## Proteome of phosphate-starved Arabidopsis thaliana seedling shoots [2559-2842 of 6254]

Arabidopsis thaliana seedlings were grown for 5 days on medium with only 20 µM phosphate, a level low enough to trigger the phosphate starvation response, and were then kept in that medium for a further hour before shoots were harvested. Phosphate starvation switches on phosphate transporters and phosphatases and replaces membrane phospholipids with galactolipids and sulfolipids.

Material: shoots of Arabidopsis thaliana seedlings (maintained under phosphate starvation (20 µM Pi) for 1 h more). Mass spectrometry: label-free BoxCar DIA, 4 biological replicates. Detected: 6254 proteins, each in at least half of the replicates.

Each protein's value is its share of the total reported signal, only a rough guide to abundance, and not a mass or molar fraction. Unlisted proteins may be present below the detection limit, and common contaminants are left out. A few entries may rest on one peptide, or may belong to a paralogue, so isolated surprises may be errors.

gene	description	abundance (ppm)
MRSA2	Peptide methionine sulfoxide reductase A2	36
SDH6	Succinate dehydrogenase subunit 6, mitochondrial	36
KIN10	SNF1-related protein kinase catalytic subunit alpha KIN10	36
CFIS2	Pre-mRNA cleavage factor Im 25 kDa subunit 2	36
GSTL2	Glutathione S-transferase L2, chloroplastic	36
CML20	Probable calcium-binding protein CML20	36
At4g35500	non-specific serine/threonine protein kinase	36
rps15	Small ribosomal subunit protein uS15c	36
FH8	Formin-like protein 8	36
At2g45180	At2g45180	36
CHLH	Magnesium-chelatase subunit ChlH, chloroplastic	36
MKK5	Mitogen-activated protein kinase kinase 5	36
At3g48460	GDSL esterase/lipase At3g48460	36
CPN60B3	Chaperonin 60 subunit beta 3, chloroplastic	36
G6PD6	Glucose-6-phosphate 1-dehydrogenase 6, cytoplasmic	36
At2g20950	Phospholipase-like protein (PEARLI 4) family protein	36
ndhD	NAD(P)H-quinone oxidoreductase chain 4, chloroplastic	35
At4g38220	N-acyl-aliphatic-L-amino acid amidohydrolase	35
GRXS16	Bifunctional monothiol glutaredoxin-S16, chloroplastic	35
HIT4	Protein HEAT INTOLERANT 4	35
At2g20760	Clathrin light chain 1	35
At1g29660	GDSL esterase/lipase At1g29660	35
At3g05936	Uncharacterized protein	35
CRRSP55	Cysteine-rich repeat secretory protein 55	35
At1g29025	Calcium-binding EF-hand family protein	35
ANT1	Amino acid transporter ANT1	35
LACS1	Long chain acyl-CoA synthetase 1	35
RGGC	RGG repeats nuclear RNA binding protein C	35
At4g23470	PLAC8 family protein	35
GSTU1	Glutathione S-transferase U1	35
At1g23180	ARM repeat superfamily protein	35
THI1	Thiamine thiazole synthase, chloroplastic	35
Y3IP1	Ycf3-interacting protein 1, chloroplastic	35
TSN2	Ribonuclease TUDOR 2	35
At5g17190	Endoplasmic reticulum transmembrane protein	35
AT3G50590.1		35
BSK3	Serine/threonine-protein kinase BSK3	35
At3g62010	Metal ion-binding protein	35
At5g46070	Uncharacterized protein At5g46070	35
At1g76810	Translation initiation factor IF-2 like protein	35
SMD3B	Small nuclear ribonucleoprotein SmD3b	35
SSL3	Protein STRICTOSIDINE SYNTHASE-LIKE 3	35
VPS2.1	Vacuolar protein sorting-associated protein 2 homolog 1	35
PVA11	Vesicle-associated protein 1-1	35
At3g62580	Late embryogenesis abundant protein (LEA) family protein	35
At2g39790	Uncharacterized protein At2g39790, mitochondrial	35
At5g57610	Protein kinase domain-containing protein	35
PHOT1	Phototropin-1	35
RD19A	Cysteine protease RD19A	35
At5g24260	At5g24260	35
VPS32.2	Vacuolar protein sorting-associated protein 32 homolog 2	35
At2g30105	LRR repeats and ubiquitin-like domain-containing protein At2g30105	35
CYP71B6	Cytochrome P450 71B6	35
PYR4	Dihydroorotase, mitochondrial	35
CRYD	Cryptochrome DASH, chloroplastic/mitochondrial	35
HERK1	Receptor-like protein kinase HERK 1	35
JAL10	Jacalin-related lectin 10	35
At1g14710	(thale cress) hypothetical protein	35
YAK1	Dual specificity protein kinase YAK1 homolog	35
APY2	Apyrase 2	35
At4g31490	Coatomer subunit beta-2	35
PYD3	Beta-ureidopropionase	35
PLP3B	Thioredoxin domain-containing protein PLP3B	35
At5g27410	Branched-chain-amino-acid aminotransferase-like protein 2	35
AT1G17100.1		35
ATR1	NADPH--cytochrome P450 reductase 1	35
NPF7.2	Protein NRT1/ PTR FAMILY 7.2	34
RPL36AA	Large ribosomal subunit protein eL42z/eL42y	34
At4g22505	Bifunctional inhibitor/lipid-transfer protein/seed storage 2S albumin superfamily protein	34
TOR	Serine/threonine-protein kinase TOR	34
ABCA2	ABC transporter A family member 2	34
STR18	Thiosulfate sulfurtransferase 18	34
At1g60070	AP-1 complex subunit gamma-2	34
FTRC	Ferredoxin-thioredoxin reductase catalytic chain, chloroplastic	34
At5g46420	Uncharacterized protein At5g46420	34
MPPalpha2	Probable mitochondrial-processing peptidase subunit alpha-2, chloroplastic/mitochondrial	34
NUP155	Nuclear pore complex protein NUP155	34
At1g07040	2-oxoadipate dioxygenase/decarboxylase, chloroplastic	34
At3g28720	(thale cress) hypothetical protein	34
PDF2.2	Defensin-like protein 2	34
AT1G29250.1		34
AT5G37360.1		34
At3g02740	Peptidase A1 domain-containing protein	34
REC1	Protein REDUCED CHLOROPLAST COVERAGE 1	34
BGLU8/BGLU10	Beta-glucosidase 8	34
psaC	Photosystem I iron-sulfur center	34
RBL20	Rhomboid-like protein 20	34
CSN6A	COP9 signalosome complex subunit 6a	34
APY5	Probable apyrase 5	34
At5g48020	2-oxoglutarate (2OG) and Fe(II)-dependent oxygenase superfamily protein	34
SCPL25	Serine carboxypeptidase-like 25	34
SSL9	Protein STRICTOSIDINE SYNTHASE-LIKE 9	34
CALS10	Callose synthase 10	34
APS4	ATP sulfurylase 4, chloroplastic	34
CAMTA2	Calmodulin-binding transcription activator 2	34
At3g43540	Initiation factor 4F subunit (DUF1350)	34
CYP19-3	Peptidyl-prolyl cis-trans isomerase CYP19-3	34
At5g20660	Zn-dependent exopeptidases superfamily protein	34
NLP2	Deaminated glutathione amidase, chloroplastic/cytosolic	34
ABCG34	ABC transporter G family member 34	34
CATHB3	Cathepsin B-like protease 3	34
BRN1	RNA-binding protein BRN1	34
At4g33760	Aspartate--tRNA ligase, chloroplastic/mitochondrial	34
MTN1	5'-methylthioadenosine nucleosidase	34
RPS1	Small ribosomal subunit protein bS1c	34
FIB1	rRNA 2'-O-methyltransferase fibrillarin 1	34
CYP38	Peptidyl-prolyl cis-trans isomerase CYP38, chloroplastic	34
LSM2	Sm-like protein LSM2	34
At4g13360	3-hydroxyisobutyryl-CoA hydrolase-like protein 3, mitochondrial	34
ALEU	Thiol protease aleurain	34
UPL2	E3 ubiquitin-protein ligase UPL2	34
AT2S4	2S seed storage protein 4	34
HAL3A	Phosphopantothenoylcysteine decarboxylase	33
ASN2	Asparagine synthetase [glutamine-hydrolyzing] 2	33
PIP1-5	Probable aquaporin PIP1-5	33
PER16	Peroxidase 16	33
At1g19450	Sugar transporter ERD6-like 4	33
OMT1	Flavone 3'-O-methyltransferase 1	33
At2g43540	At2g43540	33
PGLP2	Phosphoglycolate phosphatase 2	33
HEMA1	Glutamyl-tRNA reductase 1, chloroplastic	33
GAPCP1	Glyceraldehyde-3-phosphate dehydrogenase GAPCP1, chloroplastic	33
NAP1;1	Nucleosome assembly protein 1;1	33
SEC10a	Exocyst complex component SEC10a	33
EXO	Protein EXORDIUM	33
TPS9	Probable alpha,alpha-trehalose-phosphate synthase [UDP-forming] 9	33
MNS2	Mannosyl-oligosaccharide 1,2-alpha-mannosidase MNS2	33
THY-1	Bifunctional dihydrofolate reductase-thymidylate synthase 1	33
PPD6	PsbP domain-containing protein 6, chloroplastic	33
SAR1A	Small COPII coat GTPase SAR1A	33
PAO5	Probable polyamine oxidase 5	33
TIK	TIR domain-containing protein	33
MOCS2	Molybdopterin synthase catalytic subunit	33
TL17	Thylakoid lumenal 17.4 kDa protein, chloroplastic	33
PTP1	Protein-tyrosine-phosphatase PTP1	33
EMB1796	Pentatricopeptide repeat-containing protein At3g49240, mitochondrial	33
At3g59500	Integral membrane HRF1 family protein	33
At4g17270	Putative MO25-like protein At4g17270	33
At5g24710	Uncharacterized protein At5g24710	33
AT3G49990.1		33
At2g03270	DNA helicase	33
IPMS1	2-isopropylmalate synthase 1, chloroplastic	33
At5g03900	Uncharacterized protein At5g03900, chloroplastic	33
FOX2	Berberine bridge enzyme-like 4	33
At3g02420	AT3g02420/F16B3_5	33
4CLL5	Peroxisomal OPC-8:0-CoA ligase 1	33
ECT2	YTH domain-containing protein ECT2	33
HEN2	DExH-box ATP-dependent RNA helicase DExH10	33
TRX4	Thioredoxin H4	33
GGH3	Probable gamma-glutamyl hydrolase 3	33
At5g48380	Probably inactive leucine-rich repeat receptor-like protein kinase At5g48380	33
RZ1C	Glycine-rich RNA-binding protein RZ1C	33
PK	Pyridoxal kinase	33
At5g16940	Carbon-sulfur lyase	33
MAMYB	Transcription factor MAMYB	33
At2g25530	AFG1-like ATPase family protein	33
AT5G06610.1		33
ARP4	Actin-related protein 4	32
At1g66680	AR401	32
RABE1D	Ras-related protein RABE1d	32
MSR2	Protein MANNAN SYNTHESIS-RELATED 2	32
ALG9	Alpha-1,2-mannosyltransferase ALG9	32
ADPG2	Polygalacturonase ADPG2	32
ERF1-3	Eukaryotic peptide chain release factor subunit 1-3	32
CATHB2	Cathepsin B-like protease 2	32
At5g14790	TOG domain-containing protein	32
PER54	Peroxidase 54	32
RPS28C	Small ribosomal subunit protein eS28x	32
VPS52	Vacuolar protein sorting-associated protein 52 A	32
At2g21270	(thale cress) hypothetical protein	32
MRF3	MA3 DOMAIN-CONTAINING TRANSLATION REGULATORY FACTOR 3	32
UGT84A2	UDP-glycosyltransferase 84A2	32
APR2	5'-adenylylsulfate reductase 2, chloroplastic	32
FACT	Fatty alcohol:caffeoyl-CoA acyltransferase	32
At1g01170	(thale cress) hypothetical protein	32
TGD2	Protein TRIGALACTOSYLDIACYLGLYCEROL 2, chloroplastic	32
SRP19	Signal recognition particle 19 kDa protein	32
MNS1	Mannosyl-oligosaccharide 1,2-alpha-mannosidase MNS1	32
ATR2	NADPH--cytochrome P450 reductase 2	32
MED25	Mediator of RNA polymerase II transcription subunit 25	32
Y14	RNA-binding protein Y14	32
SPHK1	Sphingosine kinase 1	32
At5g15270	RNA-binding KH domain-containing protein	32
TIM9	Mitochondrial import inner membrane translocase subunit TIM9	32
GRDP1	Glycine-rich domain-containing protein 1	32
VPS18	Vacuolar sorting protein 18	32
At1g30540	N-acetyl-D-glucosamine kinase	32
LA1	La protein 1	32
At3g44820	BTB/POZ domain-containing protein At3g44820	32
HAG2	Histone acetyltransferase type B catalytic subunit	32
PRP19A	Pre-mRNA-processing factor 19 homolog 1	32
At3g15610	Serine-threonine kinase receptor-associated protein	32
ABCD1	ABC transporter D family member 1	32
CDI	Protein CDI	32
AMI1	Amidase 1	32
BGAL4	Beta-galactosidase 4	31
STR10	Rhodanese-like domain-containing protein 10	31
At5g19100	Eukaryotic aspartyl protease family protein	31
At1g31160	HINT 2	31
At5g58490	NAD-dependent epimerase/dehydratase domain-containing protein	31
AT5G63620.1		31
RPN9B	26S proteasome non-ATPase regulatory subunit 13 homolog B	31
FKBP12	Peptidyl-prolyl cis-trans isomerase FKBP12	31
CGR2	Probable pectin methylesterase CGR2	31
XTH11	Probable xyloglucan endotransglucosylase/hydrolase protein 11	31
At1g09150	(thale cress) hypothetical protein	31
APC1	Calcium-dependent mitochondrial ATP-magnesium/phosphate carrier protein 1	31
At4g29120	Probable 3-hydroxyisobutyrate dehydrogenase-like 1, mitochondrial	31
At3g12030	Calcium load-activated calcium channel	31
BT1	Adenine nucleotide transporter BT1, chloroplastic/mitochondrial	31
RPL17	Large ribosomal subunit protein bL17c	31
At5g03610	GDSL esterase/lipase At5g03610	31
At5g10710	Uncharacterized protein AT5g10710	31
At4g37210	Tetratricopeptide SHNi-TPR domain-containing protein	31
At5g15910	NAD(P)-binding Rossmann-fold superfamily protein	31
CAR1	Protein C2-DOMAIN ABA-RELATED 1	31
At2g46220	NTF2-like domain-containing protein	31
At1g02020	Nitroreductase family protein	31
NAGS1	Probable amino-acid acetyltransferase NAGS1, chloroplastic	31
At5g13450	ATP synthase subunit O, mitochondrial	31
CJD1	Protein CHLOROPLAST J-LIKE DOMAIN 1, chloroplastic	31
ATG8A	Autophagy-related protein 8a	31
CINV1	Alkaline/neutral invertase CINV1	31
GTG1/GTG2	GPCR-type G protein 1	31
G6PD1	Glucose-6-phosphate 1-dehydrogenase 1, chloroplastic	31
At2g01630	Glucan endo-1,3-beta-glucosidase 3	31
At3g49470	Nascent polypeptide-associated complex subunit alpha-like protein 2	31
PTAC7	Protein PLASTID TRANSCRIPTIONALLY ACTIVE 7	31
AT4G35490.1		31
DCI1	Delta(3,5)-Delta(2,4)-dienoyl-CoA isomerase, peroxisomal	31
At1g30720	Berberine bridge enzyme-like 10	31
MOCS3	Adenylyltransferase and sulfurtransferase MOCS3	31
PRS5	Ribose-phosphate pyrophosphokinase 5, chloroplastic	31
ADF1	Actin-depolymerizing factor 1	31
At4g27680	26S proteasome regulatory particle chain RPT6-like protein	31
At1g19130	RmlC-like jelly roll fold protein	31
At2g05830	Methylthioribose-1-phosphate isomerase	30
SPP2	Probable sucrose-phosphatase 2	30
HMG1	3-hydroxy-3-methylglutaryl-coenzyme A reductase 1	30
AK2	Aspartokinase 2, chloroplastic	30
At5g27670	Probable histone H2A.5	30
OPR1	12-oxophytodienoate reductase 1	30
PP2A5	Serine/threonine-protein phosphatase PP2A-5 catalytic subunit	30
GET3D	ATPase GET3D, chloroplastic	30
At1g66800	NAD(P)-binding Rossmann-fold superfamily protein	30
GCP2	Gamma-tubulin complex component 2	30
DMP1	Protein DMP1	30
ABCI12	Protein ABCI12, chloroplastic	30
TGD4	Protein TRIGALACTOSYLDIACYLGLYCEROL 4, chloroplastic	30
At2g24860	At2g24860/F27C12.22	30
TOC33	Translocase of chloroplast 33, chloroplastic	30
NAPRT1	Nicotinate phosphoribosyltransferase 1	30
RID2	18S rRNA (guanine-N(7))-methyltransferase RID2	30
HIR1	Hypersensitive-induced response protein 1	30
FQR1	NAD(P)H dehydrogenase (quinone) FQR1	30
JMJ21	Lysine-specific demethylase JMJ21	30
UGT76C1	UDP-glycosyltransferase 76C1	30
GLYR1	Glyoxylate/succinic semialdehyde reductase 1	30
At3g15020	Malate dehydrogenase 2, mitochondrial	30
SSL12	Protein STRICTOSIDINE SYNTHASE-LIKE 12	30
At3g60440	Phosphoglycerate mutase family protein	30
AT4G38920.2		30
TPS6	Alpha,alpha-trehalose-phosphate synthase [UDP-forming] 6	30
CHX16	Cation/H(+) antiporter 16	30
At4g09040	Uncharacterized protein AT4g09040	30
EGY1	Probable zinc metalloprotease EGY1, chloroplastic	30
GLO4	Peroxisomal (S)-2-hydroxyacid oxidase GLO4	30
PATL1	Patellin-1	30
ABCB19	ABC transporter B family member 19	30
RTNLB4	Reticulon-like protein B4	30
RPL19C	Large ribosomal subunit protein eL19y	30
SMT1	Cycloartenol-C-24-methyltransferase	30
At3g22290	Endoplasmic reticulum vesicle transporter protein	30
LPR2	Multicopper oxidase LPR2	30
VPS39	Vacuolar sorting protein 39	30
AT3G56430.1		30
GLN1-2	Glutamine synthetase cytosolic isozyme 1-2	30
TUBB7	Tubulin beta-7 chain	30
RPL13B	Large ribosomal subunit protein eL13z	30
ISE2	DExH-box ATP-dependent RNA helicase DExH15 chloroplastic	30
BHP	Serine/threonine-protein kinase 12	30
TOM9-2	Mitochondrial import receptor subunit TOM9-2	30
At1g48200	At1g48200	30
RPT6B	26S proteasome regulatory subunit 8 homolog B	30